Title: Zinc finger, ZZ-type containing 3 (Zzz3) in Rattus norvegicus [M0R9X4]

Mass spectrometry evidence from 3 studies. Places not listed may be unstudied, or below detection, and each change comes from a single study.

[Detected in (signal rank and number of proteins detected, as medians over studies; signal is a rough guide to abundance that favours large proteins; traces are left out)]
* neurointermediate lobe of pituitary [no. 5100 of 7800 (1 study)]
* heart primordium [no. 5000 of 7200 (1 study)]
* INS-1E cells [no. 6900 of 10000 (1 study)]